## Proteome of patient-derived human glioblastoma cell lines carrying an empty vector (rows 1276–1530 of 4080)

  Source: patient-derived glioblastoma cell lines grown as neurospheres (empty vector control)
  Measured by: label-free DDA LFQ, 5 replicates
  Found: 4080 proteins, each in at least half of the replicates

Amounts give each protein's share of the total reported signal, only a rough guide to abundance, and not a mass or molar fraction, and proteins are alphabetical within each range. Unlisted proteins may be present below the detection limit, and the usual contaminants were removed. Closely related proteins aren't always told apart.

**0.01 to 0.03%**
  AACS
  ABHD11
  ACAA1
  ACADVL
  ACO1
  ACYP1
  ADK
  ADSL
  AGFG1
  AHCTF1
  AIP
  ALG2
  ANK2
  AP1G1
  AP2S1
  APPL1
  ASAH1
  ASPH
  ATL3
  ATP6V1H
  BAG6
  BCAT2
  CA14
  CAT
  CCDC124
  CHMP2A
  CHTOP
  CLASP1
  CLIP2
  CLPP
  CMAS
  COPS4
  COPS6
  COPS8
  CORO1B
  COX20
  COX6C
  CRAT
  CSRP2
  CSTF1
  CTBP2
  CTNNA1
  CTNNBL1
  CTSA
  DBNL
  DCPS
  DCTD
  DCTN1
  DCTN3
  DDAH2
  DNAJA2
  DNAJC19
  DNM1L
  DNPEP
  DPP3
  DYNC1LI1
  DYNLRB1/DYNLRB2
  EEA1
  EEF1E1
  EIF3E
  EIF3K
  EIF3L
  EIF5B
  EMD
  EML4
  EPB41L2
  EPM2AIP1
  ERF
  FAHD2A/FAHD2B
  FERMT2
  FKBP10
  FKBP5
  FKBP8
  FLNB
  FLOT1
  FLOT2
  G3BP2
  GAA
  GALNT2
  GBA1
  GBE1
  GCN1
  GLIPR2
  GLRX3
  GNB4
  GNG12
  GPS1
  GRB2
  GTF3C5
  HDAC2
  HDLBP
  HM13
  HMGCS1
  HNRNPLL
  HSPBP1
  HTATSF1
  IGF2BP3
  ILKAP
  IMPA1
  IMPACT
  INTS7
  IRF2BPL
  IRF3
  ISOC2
  ITGA7
  KDM1A
  KIF21A
  KPNA3
  KPNA6
  KRAS
  LANCL1
  LGALS3BP
  LGALSL
  LNPK
  LSM6
  LTA4H
  LUC7L3
  LYPLA2
  M6PR
  MACROD1
  MAP1LC3B/MAP1LC3B2
  MAP2K2
  MARS1
  MBNL1
  MCCC1
  MCM2
  MCM3
  MCM4
  MCM6
  MCM7
  MCTS1
  ME2
  MIX23
  MRPL4
  MRPL58
  MRPS9
  MSI1
  MTA2
  MTX2
  MVP
  NAA50
  NAXE
  NCAPD3
  NCBP1
  NCLN
  NCSTN
  NDUFA10
  NDUFS3
  NEDD4L
  NHLRC2
  NIT2
  NOLC1
  NOP58
  NOVA1
  NOVA2
  NPLOC4
  NQO1
  NUCB1
  NUDCD2
  NUDT1
  NUDT16L1
  NUDT3
  OCIAD1
  OTULIN
  OXSR1
  P4HA1
  PACSIN2
  PAIP1
  PBDC1
  PEF1
  PEX5
  PFDN1
  PGAM5
  PGM2
  PGM3
  PGRMC2
  PIPOX
  PITHD1
  PLOD1
  PNP
  POLR2H
  PON2
  PPP2R2A
  PPP6C
  PRAF2
  PREX1
  PRKACA
  PRMT5
  PRPF4
  PRPF40A
  PSMD6
  PSMF1
  PYCR2
  RAB1B
  RAB5A
  RAB5B
  RAD21
  RAE1
  RANBP2
  RANBP3
  RANGAP1
  RAVER1
  RBM12
  RBM3
  RBM4
  RDH10
  SAMM50
  SAR1B
  SART1
  SCD5
  SEC61B
  SEC62
  SEPHS1
  SEPTIN8
  SF3B5
  SH3GL1
  SH3GLB1
  SH3PXD2B
  SKIC8
  SLC16A1
  SLC35A4
  SLC39A7
  SNRPA
  SON
  SRRM2
  STT3B
  STX4
  TATDN1
  TBL3
  TCERG1
  THOP1
  TM9SF3
  TMT1A
  TOMM22
  TOMM40
  TPM2
  TPP2
  TRA2A
  TRIP6
  TRMT112
  TSFM
  TTYH3
  UBA6
  UBE2K
  UBE2O
  UBE2V1
  USP14
  USP39
  VPS13C
  VPS4B
  VTA1
  WDFY1
  WDR5
  WDR77
  XRN2